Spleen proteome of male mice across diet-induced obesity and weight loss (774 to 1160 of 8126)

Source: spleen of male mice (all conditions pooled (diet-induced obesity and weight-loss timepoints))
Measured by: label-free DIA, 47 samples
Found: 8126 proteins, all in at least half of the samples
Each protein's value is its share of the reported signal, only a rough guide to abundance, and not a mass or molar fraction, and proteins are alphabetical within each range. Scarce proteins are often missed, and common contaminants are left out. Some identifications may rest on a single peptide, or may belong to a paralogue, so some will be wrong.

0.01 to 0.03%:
Abce1; Acin1; Acly; Acot1; Acot9; Actl6a; Ada; Add1; Adh5; Adrm1; Adsl; Adss2.
Aif1; Aimp1; Akr1c13; Aldh1a1; Aldh3a1; Anxa11; Ap1b1; Ap1m1; Ap2a1; Ap2a2; Ap2b1; Ap2m1.
Ap3b1; Apbb1ip; Apeh; Apoa4; Apoe; Aprt; Aqp1; Arhgef6; Arl6ip1; Atp2a1; Atp2a2; Atp2a3.
Atp5if1; Atp6v0c; Atp6v0d1; Atp6v1a; Bgn; Blmh; Bpgm; Bsg; Bub3; Bzw1; Cacybp; Cad.
Calu; Camk2b; Capn1; Capns1; Caprin1; Casp1; Casp3; Cast; Cavin1; Cavin2; Cd38; Cd79a.
Cd79b; Cdc37; Cdipt; Ces1c; Chd4; Chmp4b; Cisd2; Cnih4; Cnn1; Cnp; Col12a1; Comt.
Copg1; Cox5a; Cox6b1; Cp; Cpox; Cpsf6; Crip2; Crkl; Crmp1; Ctrb1; Ctse; Ctsh.
Cyb5b; Cybb; Cybc1; Cyfip1; Cyria; Ddb1; Ddx1; Derl1; Dhrs1; Dhx15; Dlat; Dnajc9.
Dync1h1; Dynll1; Eci1; Edf1; Efhd1; Ehd2; Eif1ax; Eif3d; Eif3f; Eif3g; Eif3h; Eif3i.
Eif3l; Eif4b; Eif5; Elmo1; Eloc; Epb41; Epb41l2; Ephx1; Erap1; Erlin2; Erp44; Evl.
Farsa; Fasn; Fech; Fen1; Fermt2; Fh; Fhl1; Fkbp4; Fmnl1; G3bp1; Gatd3; Gclm.
Get3; Glb1; Glrx3; Gls; Gltp; Gm2a; Gmfb; Gnas; Gpd2; Gpx3; Grhpr; Grk2.
Gsta1; Gtf2i; Gusb; H2-DMb1; H2ac21; Hars1; Hcfc1; Hmgb3; Hmgcs2; Hsd17b12; Hsd17b4; Hspa1b/Hspa1a.
Iars1; Icam1; Ide; Ilf2; Impdh2; Inpp5d; Ipo5; Isoc1; Itga2b; Itgad; Itgax; Itgb3.
Itpr2; Ivd; Kars1; Kcnb1; Kiaa1671; Lamp2; Lcn2; Lgals9; Limd2; Lims1; Lman1; Lman2.
Lsm2; Lsm4; Lsm6; Lsm8; Luc7l2; Lypla1; Magoh; Man2c1; Manf; Mapk1; Mat2a; Mcm3.
Mcm4; Me2; Mecp2; Mical1; Mlec; Mndal; Mob1b; Mpeg1; Mpo; Mri1; Mrpl12; Mta2.
Mtap; Mthfd1l; Mug1; Mvp; Myo1c; Myo1g; Naca; Nampt; Napa; Nasp; Ndufa10; Ndufs2.
Ndufs3; Ndufs8; Ndufv1; Nherf1; Niban1; Nid1; Nop58; Nsfl1c; Nucb1; Nudt21; Oat; Ola1.
Oxsr1; P01631 (Ig kappa chain V-II region 26-10); P23150 (H-2 class II histocompatibility antigen, I-E alpha chain); Pafah1b3; Paics; Pck2; Pdcd10; Pdcd6; Pdcd6ip; Pdxk; Pfas; Pfdn2.
Pfkl; Pfkp; Pgm1; Pgp; Pgrmc1; Picalm; Pitpna; Plbd2; Plpbp; Pmm2; Ppa1; Ppp1cc.
Ppp3cb; Prelp; Prkar1a; Prmt1; Prpf19; Prpf8; Psmb3; Psmb6; Psmb9; Psmc1; Psmc3; Psmc4.
Psmc5; Psmd1; Psmd11; Psmd12; Psmd13; Psmd14; Psmd2; Psmd6; Ptbp3; Ptges3; Ptgs1; Ptms.
Ptpn1; Ptprcap; Puf60; Pura; Purb; Pycard; Pygb; Rab18; Rab21; Rabl3; Raly; Rars1.
Rbbp4; Rbm39; Rbm8a; Rbmx; Reep5; Rida; Rnpep; Rpl37a; Rprd1b; Rtcb; Rtn4; RTRAF.
Ruvbl1; S100a10; S100a13; S100a8; Sars1; Sash3; Scp2; Sec11c; Sec61g; Septin11; Septin6; Serpina1d.
Serpina3m; Serpinc1; Sertad2; Sf3b1; Sf3b3; Sfxn1; Sh3kbp1; Shmt2; Slc25a12; Slc25a13; Slc3a2; Smarca5.
Smu1; Snd1; Snrnp200; Snrpa; Snrpd1; Snrpf; Sntb2; Snu13; Snx3; Spcs1; Spta1; Srrt.
Ssr4; Ssrp1; Stat5b; Stim1; Sting1; Stk4; Stom; Sucla2; Sumo2; Supt16h; Surf4; Syk.
Tagln3; Tars1; Tbca; Tfrc; Tgfbi; Thrap3; Thumpd1; Tle3; Tma7; Tmed10; Tmed2; Tmem109.
Tmem14c; Tnpo1; Tomm34; Top1; Top2a; Tpd52; Tpt1; Tubb1; Twf1; Txndc17; Txnrd1; Uap1l1.
Uba2; Ube2k; Ube2m; Ubqln1; Uqcr10; Uqcrc1; Vapb; Vcam1; Vps11; Vps4b; Vwa5a; Wars1.
Wasf2; Yars1; Zyx.